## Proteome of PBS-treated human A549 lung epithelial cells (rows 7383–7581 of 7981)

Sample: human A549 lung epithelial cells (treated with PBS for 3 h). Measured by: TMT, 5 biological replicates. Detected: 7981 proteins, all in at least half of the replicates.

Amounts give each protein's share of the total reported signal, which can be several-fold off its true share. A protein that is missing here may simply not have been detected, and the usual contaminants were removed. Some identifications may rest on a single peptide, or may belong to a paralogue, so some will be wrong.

{"rank": 7383, "gene": "B4GALNT1", "protein": "Beta-1,4 N-acetylgalactosaminyltransferase 1", "abundance (ppm)": 3.5}
{"rank": 7384, "gene": "SERGEF", "protein": "Secretion-regulating guanine nucleotide exchange factor", "abundance (ppm)": 3.5}
{"rank": 7385, "gene": "STRIP2", "protein": "Striatin-interacting protein 2", "abundance (ppm)": 3.5}
{"rank": 7386, "gene": "CIBAR1", "protein": "CBY1-interacting BAR domain-containing protein 1", "abundance (ppm)": 3.5}
{"rank": 7387, "gene": "A6NHQ2", "protein": "", "abundance (ppm)": 3.5}
{"rank": 7388, "gene": "RIBC2", "protein": "RIB43A-like with coiled-coils protein 2", "abundance (ppm)": 3.5}
{"rank": 7389, "gene": "PIAS3", "protein": "E3 SUMO-protein ligase PIAS3", "abundance (ppm)": 3.5}
{"rank": 7390, "gene": "IFNG", "protein": "Interferon gamma", "abundance (ppm)": 3.5}
{"rank": 7391, "gene": "USP31", "protein": "Ubiquitin carboxyl-terminal hydrolase 31", "abundance (ppm)": 3.5}
{"rank": 7392, "gene": "SSBP3", "protein": "Single-stranded DNA-binding protein 3", "abundance (ppm)": 3.5}
{"rank": 7393, "gene": "PPM1H", "protein": "Protein phosphatase 1H", "abundance (ppm)": 3.4}
{"rank": 7394, "gene": "MAPKAPK5", "protein": "MAP kinase-activated protein kinase 5", "abundance (ppm)": 3.4}
{"rank": 7395, "gene": "COA4", "protein": "Cytochrome c oxidase assembly factor 4 homolog, mitochondrial", "abundance (ppm)": 3.4}
{"rank": 7396, "gene": "B5MDG3", "protein": "", "abundance (ppm)": 3.4}
{"rank": 7397, "gene": "LDB1", "protein": "LIM domain-binding protein 1", "abundance (ppm)": 3.4}
{"rank": 7398, "gene": "ZNF496", "protein": "Zinc finger protein 496", "abundance (ppm)": 3.4}
{"rank": 7399, "gene": "FOS", "protein": "Protein c-Fos", "abundance (ppm)": 3.4}
{"rank": 7400, "gene": "CDT1", "protein": "DNA replication factor Cdt1", "abundance (ppm)": 3.4}
{"rank": 7401, "gene": "KAT14", "protein": "Cysteine-rich protein 2-binding protein", "abundance (ppm)": 3.4}
{"rank": 7402, "gene": "SERINC1", "protein": "Serine incorporator 1", "abundance (ppm)": 3.4}
{"rank": 7403, "gene": "PCED1B", "protein": "PC-esterase domain-containing protein 1B", "abundance (ppm)": 3.4}
{"rank": 7404, "gene": "SLC23A2", "protein": "Solute carrier family 23 member 2", "abundance (ppm)": 3.4}
{"rank": 7405, "gene": "ZNF219", "protein": "Zinc finger protein 219", "abundance (ppm)": 3.4}
{"rank": 7406, "gene": "ZNF618", "protein": "Zinc finger protein 618", "abundance (ppm)": 3.4}
{"rank": 7407, "gene": "MBTPS1", "protein": "Membrane-bound transcription factor site-1 protease", "abundance (ppm)": 3.4}
{"rank": 7408, "gene": "SERPINE2", "protein": "Glia-derived nexin", "abundance (ppm)": 3.4}
{"rank": 7409, "gene": "hsa:285672", "protein": "", "abundance (ppm)": 3.4}
{"rank": 7410, "gene": "FOXC1", "protein": "Forkhead box protein C1", "abundance (ppm)": 3.4}
{"rank": 7411, "gene": "A0A0G2JPF8", "protein": "", "abundance (ppm)": 3.3}
{"rank": 7412, "gene": "MSX2", "protein": "Homeobox protein MSX-2", "abundance (ppm)": 3.3}
{"rank": 7413, "gene": "FAM184B", "protein": "Protein FAM184B", "abundance (ppm)": 3.3}
{"rank": 7414, "gene": "NIPA1", "protein": "Magnesium transporter NIPA1", "abundance (ppm)": 3.3}
{"rank": 7415, "gene": "FBXL17", "protein": "F-box/LRR-repeat protein 17", "abundance (ppm)": 3.3}
{"rank": 7416, "gene": "RNLS", "protein": "Renalase", "abundance (ppm)": 3.3}
{"rank": 7417, "gene": "ASB1", "protein": "Ankyrin repeat and SOCS box protein 1", "abundance (ppm)": 3.3}
{"rank": 7418, "gene": "PDE3B", "protein": "cGMP-inhibited 3',5'-cyclic phosphodiesterase 3B", "abundance (ppm)": 3.3}
{"rank": 7419, "gene": "TMEM179B", "protein": "Transmembrane protein 179B", "abundance (ppm)": 3.3}
{"rank": 7420, "gene": "FADS3", "protein": "Fatty acid desaturase 3", "abundance (ppm)": 3.3}
{"rank": 7421, "gene": "PIK3CA", "protein": "Phosphatidylinositol 4,5-bisphosphate 3-kinase catalytic subunit alpha isoform", "abundance (ppm)": 3.3}
{"rank": 7422, "gene": "SLC47A1", "protein": "Multidrug and toxin extrusion protein 1", "abundance (ppm)": 3.3}
{"rank": 7423, "gene": "PNPLA8", "protein": "Calcium-independent phospholipase A2-gamma", "abundance (ppm)": 3.3}
{"rank": 7424, "gene": "FBXL12", "protein": "F-box/LRR-repeat protein 12", "abundance (ppm)": 3.3}
{"rank": 7425, "gene": "FERRY3", "protein": "Ferry endosomal RAB5 effector complex subunit 3", "abundance (ppm)": 3.3}
{"rank": 7426, "gene": "ZDBF2", "protein": "DBF4-type zinc finger-containing protein 2", "abundance (ppm)": 3.3}
{"rank": 7427, "gene": "GLIPR2", "protein": "Golgi-associated plant pathogenesis-related protein 1", "abundance (ppm)": 3.3}
{"rank": 7428, "gene": "GOLGA6L6", "protein": "Golgin subfamily A member 6-like protein 6", "abundance (ppm)": 3.3}
{"rank": 7429, "gene": "UQCR11", "protein": "Cytochrome b-c1 complex subunit 10", "abundance (ppm)": 3.3}
{"rank": 7430, "gene": "P2RX4", "protein": "P2X purinoceptor 4", "abundance (ppm)": 3.3}
{"rank": 7431, "gene": "FBXO9", "protein": "F-box only protein 9", "abundance (ppm)": 3.3}
{"rank": 7432, "gene": "DNAJC30", "protein": "DnaJ homolog subfamily C member 30, mitochondrial", "abundance (ppm)": 3.3}
{"rank": 7433, "gene": "NEK1", "protein": "Serine/threonine-protein kinase Nek1", "abundance (ppm)": 3.2}
{"rank": 7434, "gene": "SNX30", "protein": "Sorting nexin-30", "abundance (ppm)": 3.2}
{"rank": 7435, "gene": "SULF2", "protein": "Extracellular sulfatase Sulf-2", "abundance (ppm)": 3.2}
{"rank": 7436, "gene": "ZBTB38", "protein": "Zinc finger and BTB domain-containing protein 38", "abundance (ppm)": 3.2}
{"rank": 7437, "gene": "BRIP1", "protein": "Fanconi anemia group J protein", "abundance (ppm)": 3.2}
{"rank": 7438, "gene": "POP5", "protein": "Ribonuclease P/MRP protein subunit POP5", "abundance (ppm)": 3.2}
{"rank": 7439, "gene": "TSC22D3", "protein": "TSC22 domain family protein 3", "abundance (ppm)": 3.2}
{"rank": 7440, "gene": "SLC7A6", "protein": "Y+L amino acid transporter 2", "abundance (ppm)": 3.2}
{"rank": 7441, "gene": "BRWD1", "protein": "Bromodomain and WD repeat-containing protein 1", "abundance (ppm)": 3.2}
{"rank": 7442, "gene": "C1orf21", "protein": "Uncharacterized protein C1orf21", "abundance (ppm)": 3.2}
{"rank": 7443, "gene": "ALKBH3", "protein": "Alpha-ketoglutarate-dependent dioxygenase alkB homolog 3", "abundance (ppm)": 3.2}
{"rank": 7444, "gene": "HECTD4", "protein": "Probable E3 ubiquitin-protein ligase HECTD4", "abundance (ppm)": 3.2}
{"rank": 7445, "gene": "B4DUT6", "protein": "", "abundance (ppm)": 3.2}
{"rank": 7446, "gene": "ZNF407", "protein": "Zinc finger protein 407", "abundance (ppm)": 3.2}
{"rank": 7447, "gene": "ASTN2", "protein": "Astrotactin-2", "abundance (ppm)": 3.2}
{"rank": 7448, "gene": "NCKAP5", "protein": "Nck-associated protein 5", "abundance (ppm)": 3.2}
{"rank": 7449, "gene": "hsa:3104", "protein": "", "abundance (ppm)": 3.2}
{"rank": 7450, "gene": "PON1", "protein": "Serum paraoxonase/arylesterase 1", "abundance (ppm)": 3.2}
{"rank": 7451, "gene": "KATNBL1", "protein": "KATNB1-like protein 1", "abundance (ppm)": 3.1}
{"rank": 7452, "gene": "hsa:29969", "protein": "", "abundance (ppm)": 3.1}
{"rank": 7453, "gene": "SPIN2B", "protein": "Spindlin-2B", "abundance (ppm)": 3.1}
{"rank": 7454, "gene": "hsa:10620", "protein": "", "abundance (ppm)": 3.1}
{"rank": 7455, "gene": "AGBL4", "protein": "Cytosolic carboxypeptidase 6", "abundance (ppm)": 3.1}
{"rank": 7456, "gene": "SLC39A7", "protein": "Zinc transporter SLC39A7", "abundance (ppm)": 3.1}
{"rank": 7457, "gene": "hsa:11076", "protein": "", "abundance (ppm)": 3.1}
{"rank": 7458, "gene": "GALC", "protein": "Galactocerebrosidase", "abundance (ppm)": 3.1}
{"rank": 7459, "gene": "MTFMT", "protein": "Methionyl-tRNA formyltransferase, mitochondrial", "abundance (ppm)": 3.1}
{"rank": 7460, "gene": "AKIRIN1", "protein": "Akirin-1", "abundance (ppm)": 3.1}
{"rank": 7461, "gene": "ORAI1", "protein": "Calcium release-activated calcium channel protein 1", "abundance (ppm)": 3.1}
{"rank": 7462, "gene": "A0A075B7F8", "protein": "", "abundance (ppm)": 3.1}
{"rank": 7463, "gene": "LRP5", "protein": "Low-density lipoprotein receptor-related protein 5", "abundance (ppm)": 3.1}
{"rank": 7464, "gene": "hsa:2790", "protein": "", "abundance (ppm)": 3.1}
{"rank": 7465, "gene": "JAKMIP3", "protein": "Janus kinase and microtubule-interacting protein 3", "abundance (ppm)": 3.1}
{"rank": 7466, "gene": "DPYSL4", "protein": "Dihydropyrimidinase-related protein 4", "abundance (ppm)": 3.1}
{"rank": 7467, "gene": "TNKS", "protein": "Poly [ADP-ribose] polymerase tankyrase-1", "abundance (ppm)": 3.1}
{"rank": 7468, "gene": "GEN1", "protein": "Flap endonuclease GEN homolog 1", "abundance (ppm)": 3}
{"rank": 7469, "gene": "FABP12", "protein": "Fatty acid-binding protein 12", "abundance (ppm)": 3}
{"rank": 7470, "gene": "CCNY", "protein": "Cyclin-Y", "abundance (ppm)": 3}
{"rank": 7471, "gene": "FRAS1", "protein": "Extracellular matrix organizing protein FRAS1", "abundance (ppm)": 3}
{"rank": 7472, "gene": "FBXW9", "protein": "F-box/WD repeat-containing protein 9", "abundance (ppm)": 3}
{"rank": 7473, "gene": "ZSCAN21", "protein": "Zinc finger and SCAN domain-containing protein 21", "abundance (ppm)": 3}
{"rank": 7474, "gene": "CTBS", "protein": "Di-N-acetylchitobiase", "abundance (ppm)": 3}
{"rank": 7475, "gene": "NYAP1", "protein": "Neuronal tyrosine-phosphorylated phosphoinositide-3-kinase adapter 1", "abundance (ppm)": 3}
{"rank": 7476, "gene": "GRM1", "protein": "Metabotropic glutamate receptor 1", "abundance (ppm)": 3}
{"rank": 7477, "gene": "BARD1", "protein": "BRCA1-associated RING domain protein 1", "abundance (ppm)": 3}
{"rank": 7478, "gene": "COL4A2", "protein": "Collagen alpha-2(IV) chain", "abundance (ppm)": 3}
{"rank": 7479, "gene": "H3-7", "protein": "Histone H3-7", "abundance (ppm)": 3}
{"rank": 7480, "gene": "FRK", "protein": "Tyrosine-protein kinase FRK", "abundance (ppm)": 3}
{"rank": 7481, "gene": "SLC45A4", "protein": "Solute carrier family 45 member 4", "abundance (ppm)": 3}
{"rank": 7482, "gene": "ATP2B3", "protein": "Plasma membrane calcium-transporting ATPase 3", "abundance (ppm)": 3}
{"rank": 7483, "gene": "TM2D3", "protein": "TM2 domain-containing protein 3", "abundance (ppm)": 3}
{"rank": 7484, "gene": "hsa:53940", "protein": "", "abundance (ppm)": 3}
{"rank": 7485, "gene": "MFHAS1", "protein": "Malignant fibrous histiocytoma-amplified sequence 1", "abundance (ppm)": 3}
{"rank": 7486, "gene": "ABCD4", "protein": "Lysosomal cobalamin transporter ABCD4", "abundance (ppm)": 3}
{"rank": 7487, "gene": "A6NH28", "protein": "", "abundance (ppm)": 3}
{"rank": 7488, "gene": "CERS6", "protein": "Ceramide synthase 6", "abundance (ppm)": 3}
{"rank": 7489, "gene": "ZNF462", "protein": "Zinc finger protein 462", "abundance (ppm)": 3}
{"rank": 7490, "gene": "COMTD1", "protein": "Catechol O-methyltransferase domain-containing protein 1", "abundance (ppm)": 2.9}
{"rank": 7491, "gene": "MSI1", "protein": "RNA-binding protein Musashi homolog 1", "abundance (ppm)": 2.9}
{"rank": 7492, "gene": "CYHR1", "protein": "Cysteine and histidine-rich protein 1", "abundance (ppm)": 2.9}
{"rank": 7493, "gene": "URB1-AS1", "protein": "Putative uncharacterized protein URB1-AS1", "abundance (ppm)": 2.9}
{"rank": 7494, "gene": "VPS13D", "protein": "Intermembrane lipid transfer protein VPS13D", "abundance (ppm)": 2.9}
{"rank": 7495, "gene": "CASP10", "protein": "Caspase-10", "abundance (ppm)": 2.9}
{"rank": 7496, "gene": "EOLA2", "protein": "Protein EOLA2", "abundance (ppm)": 2.9}
{"rank": 7497, "gene": "MYSM1", "protein": "Deubiquitinase MYSM1", "abundance (ppm)": 2.9}
{"rank": 7498, "gene": "POMT2", "protein": "Protein O-mannosyl-transferase 2", "abundance (ppm)": 2.9}
{"rank": 7499, "gene": "RIPOR1", "protein": "Rho family-interacting cell polarization regulator 1", "abundance (ppm)": 2.9}
{"rank": 7500, "gene": "COL4A1", "protein": "Collagen alpha-1(IV) chain", "abundance (ppm)": 2.9}
{"rank": 7501, "gene": "ADCY5", "protein": "Adenylate cyclase type 5", "abundance (ppm)": 2.9}
{"rank": 7502, "gene": "SDHAF3", "protein": "Succinate dehydrogenase assembly factor 3, mitochondrial", "abundance (ppm)": 2.9}
{"rank": 7503, "gene": "RETREG2", "protein": "Reticulophagy regulator 2", "abundance (ppm)": 2.9}
{"rank": 7504, "gene": "IFRD1", "protein": "Interferon-related developmental regulator 1", "abundance (ppm)": 2.9}
{"rank": 7505, "gene": "LMBRD1", "protein": "Lysosomal cobalamin transport escort protein LMBD1", "abundance (ppm)": 2.9}
{"rank": 7506, "gene": "MAD2L1BP", "protein": "MAD2L1-binding protein", "abundance (ppm)": 2.9}
{"rank": 7507, "gene": "GAB1", "protein": "GRB2-associated-binding protein 1", "abundance (ppm)": 2.9}
{"rank": 7508, "gene": "PPEF1", "protein": "Serine/threonine-protein phosphatase with EF-hands 1", "abundance (ppm)": 2.9}
{"rank": 7509, "gene": "MAP4K2", "protein": "Mitogen-activated protein kinase kinase kinase kinase 2", "abundance (ppm)": 2.8}
{"rank": 7510, "gene": "TRPC1", "protein": "Short transient receptor potential channel 1", "abundance (ppm)": 2.8}
{"rank": 7511, "gene": "XYLT1", "protein": "Xylosyltransferase 1", "abundance (ppm)": 2.8}
{"rank": 7512, "gene": "ARVCF", "protein": "Splicing regulator ARVCF", "abundance (ppm)": 2.8}
{"rank": 7513, "gene": "DPY19L3", "protein": "Protein C-mannosyl-transferase DPY19L3", "abundance (ppm)": 2.8}
{"rank": 7514, "gene": "RPS6KA6", "protein": "Ribosomal protein S6 kinase alpha-6", "abundance (ppm)": 2.8}
{"rank": 7515, "gene": "A8K262", "protein": "", "abundance (ppm)": 2.8}
{"rank": 7516, "gene": "RASSF1", "protein": "Ras association domain-containing protein 1", "abundance (ppm)": 2.8}
{"rank": 7517, "gene": "CHKB", "protein": "Choline/ethanolamine kinase", "abundance (ppm)": 2.8}
{"rank": 7518, "gene": "WDSUB1", "protein": "WD repeat, SAM and U-box domain-containing protein 1", "abundance (ppm)": 2.8}
{"rank": 7519, "gene": "MGAT5", "protein": "Alpha-1,6-mannosylglycoprotein 6-beta-N-acetylglucosaminyltransferase A", "abundance (ppm)": 2.8}
{"rank": 7520, "gene": "ESPL1", "protein": "Separin", "abundance (ppm)": 2.8}
{"rank": 7521, "gene": "B4DP63", "protein": "", "abundance (ppm)": 2.8}
{"rank": 7522, "gene": "MAML3", "protein": "Mastermind-like protein 3", "abundance (ppm)": 2.8}
{"rank": 7523, "gene": "KLHL25", "protein": "Kelch-like protein 25", "abundance (ppm)": 2.8}
{"rank": 7524, "gene": "RPS27L", "protein": "Ribosomal protein eS27-like", "abundance (ppm)": 2.7}
{"rank": 7525, "gene": "TTC21B", "protein": "Tetratricopeptide repeat protein 21B", "abundance (ppm)": 2.7}
{"rank": 7526, "gene": "AFAP1L2", "protein": "Actin filament-associated protein 1-like 2", "abundance (ppm)": 2.7}
{"rank": 7527, "gene": "TFEB", "protein": "Transcription factor EB", "abundance (ppm)": 2.7}
{"rank": 7528, "gene": "SLC2A13", "protein": "Proton myo-inositol cotransporter", "abundance (ppm)": 2.7}
{"rank": 7529, "gene": "A8MZA3", "protein": "", "abundance (ppm)": 2.7}
{"rank": 7530, "gene": "OAS2", "protein": "2'-5'-oligoadenylate synthase 2", "abundance (ppm)": 2.7}
{"rank": 7531, "gene": "ACAD8", "protein": "Isobutyryl-CoA dehydrogenase, mitochondrial", "abundance (ppm)": 2.7}
{"rank": 7532, "gene": "TMEM126B", "protein": "Complex I assembly factor TMEM126B, mitochondrial", "abundance (ppm)": 2.7}
{"rank": 7533, "gene": "MZT2A", "protein": "Mitotic-spindle organizing protein 2A", "abundance (ppm)": 2.7}
{"rank": 7534, "gene": "MPHOSPH9", "protein": "M-phase phosphoprotein 9", "abundance (ppm)": 2.7}
{"rank": 7535, "gene": "KHK", "protein": "Ketohexokinase", "abundance (ppm)": 2.7}
{"rank": 7536, "gene": "MAP3K4", "protein": "Mitogen-activated protein kinase kinase kinase 4", "abundance (ppm)": 2.7}
{"rank": 7537, "gene": "PSENEN", "protein": "Gamma-secretase subunit PEN-2", "abundance (ppm)": 2.7}
{"rank": 7538, "gene": "GRAMD4", "protein": "GRAM domain-containing protein 4", "abundance (ppm)": 2.7}
{"rank": 7539, "gene": "AP1G2", "protein": "AP-1 complex subunit gamma-like 2", "abundance (ppm)": 2.7}
{"rank": 7540, "gene": "AMER1", "protein": "APC membrane recruitment protein 1", "abundance (ppm)": 2.7}
{"rank": 7541, "gene": "JMJD8", "protein": "JmjC domain-containing protein 8", "abundance (ppm)": 2.7}
{"rank": 7542, "gene": "A6NI19", "protein": "", "abundance (ppm)": 2.7}
{"rank": 7543, "gene": "SVOPL", "protein": "Putative transporter SVOPL", "abundance (ppm)": 2.7}
{"rank": 7544, "gene": "APBB2", "protein": "Amyloid beta precursor protein binding family B member 2", "abundance (ppm)": 2.7}
{"rank": 7545, "gene": "WDR7", "protein": "WD repeat-containing protein 7", "abundance (ppm)": 2.7}
{"rank": 7546, "gene": "MAN2C1", "protein": "Alpha-mannosidase 2C1", "abundance (ppm)": 2.7}
{"rank": 7547, "gene": "CCDC181", "protein": "Coiled-coil domain-containing protein 181", "abundance (ppm)": 2.7}
{"rank": 7548, "gene": "PSEN2", "protein": "Presenilin-2", "abundance (ppm)": 2.6}
{"rank": 7549, "gene": "IGFBP2", "protein": "Insulin-like growth factor-binding protein 2", "abundance (ppm)": 2.6}
{"rank": 7550, "gene": "SLC2A5", "protein": "Solute carrier family 2, facilitated glucose transporter member 5", "abundance (ppm)": 2.6}
{"rank": 7551, "gene": "GLUD2", "protein": "Glutamate dehydrogenase 2, mitochondrial", "abundance (ppm)": 2.6}
{"rank": 7552, "gene": "DIPK1A", "protein": "Divergent protein kinase domain 1A", "abundance (ppm)": 2.6}
{"rank": 7553, "gene": "DHRS3", "protein": "Short-chain dehydrogenase/reductase 3", "abundance (ppm)": 2.6}
{"rank": 7554, "gene": "STARD9", "protein": "StAR-related lipid transfer protein 9", "abundance (ppm)": 2.6}
{"rank": 7555, "gene": "NXNL1", "protein": "Nucleoredoxin-like protein 1", "abundance (ppm)": 2.6}
{"rank": 7556, "gene": "ONECUT2", "protein": "One cut domain family member 2", "abundance (ppm)": 2.6}
{"rank": 7557, "gene": "CLN3", "protein": "Battenin", "abundance (ppm)": 2.6}
{"rank": 7558, "gene": "TECPR2", "protein": "Tectonin beta-propeller repeat-containing protein 2", "abundance (ppm)": 2.6}
{"rank": 7559, "gene": "LDOC1", "protein": "Protein LDOC1", "abundance (ppm)": 2.6}
{"rank": 7560, "gene": "TNRC6C", "protein": "Trinucleotide repeat-containing gene 6C protein", "abundance (ppm)": 2.6}
{"rank": 7561, "gene": "ZBTB40", "protein": "Zinc finger and BTB domain-containing protein 40", "abundance (ppm)": 2.6}
{"rank": 7562, "gene": "WWP1", "protein": "NEDD4-like E3 ubiquitin-protein ligase WWP1", "abundance (ppm)": 2.6}
{"rank": 7563, "gene": "PPFIA3", "protein": "Liprin-alpha-3", "abundance (ppm)": 2.5}
{"rank": 7564, "gene": "NKX2-5", "protein": "Homeobox protein Nkx-2.5", "abundance (ppm)": 2.5}
{"rank": 7565, "gene": "CTH", "protein": "Cystathionine gamma-lyase", "abundance (ppm)": 2.5}
{"rank": 7566, "gene": "B4GALT5", "protein": "Beta-1,4-galactosyltransferase 5", "abundance (ppm)": 2.5}
{"rank": 7567, "gene": "TBC1D20", "protein": "TBC1 domain family member 20", "abundance (ppm)": 2.5}
{"rank": 7568, "gene": "TAF1D", "protein": "TATA box-binding protein-associated factor RNA polymerase I subunit D", "abundance (ppm)": 2.5}
{"rank": 7569, "gene": "GBP2", "protein": "Guanylate-binding protein 2", "abundance (ppm)": 2.5}
{"rank": 7570, "gene": "SUSD5", "protein": "Sushi domain-containing protein 5", "abundance (ppm)": 2.5}
{"rank": 7571, "gene": "TFAP2D", "protein": "Transcription factor AP-2-delta", "abundance (ppm)": 2.5}
{"rank": 7572, "gene": "PIGX", "protein": "GPI alpha-1,4-mannosyltransferase I, stabilizing subunit", "abundance (ppm)": 2.5}
{"rank": 7573, "gene": "PRKX", "protein": "cAMP-dependent protein kinase catalytic subunit PRKX", "abundance (ppm)": 2.5}
{"rank": 7574, "gene": "ARHGEF17", "protein": "Rho guanine nucleotide exchange factor 17", "abundance (ppm)": 2.5}
{"rank": 7575, "gene": "ZNF771", "protein": "Zinc finger protein 771", "abundance (ppm)": 2.5}
{"rank": 7576, "gene": "KMT5A", "protein": "N-lysine methyltransferase KMT5A", "abundance (ppm)": 2.5}
{"rank": 7577, "gene": "ANKIB1", "protein": "Ankyrin repeat and IBR domain-containing protein 1", "abundance (ppm)": 2.5}
{"rank": 7578, "gene": "TSPAN31", "protein": "Tetraspanin-31", "abundance (ppm)": 2.5}
{"rank": 7579, "gene": "FAM89B", "protein": "Leucine repeat adapter protein 25", "abundance (ppm)": 2.5}
{"rank": 7580, "gene": "LMBR1", "protein": "Limb region 1 protein homolog", "abundance (ppm)": 2.5}
{"rank": 7581, "gene": "CSMD1", "protein": "CUB and sushi domain-containing protein 1", "abundance (ppm)": 2.5}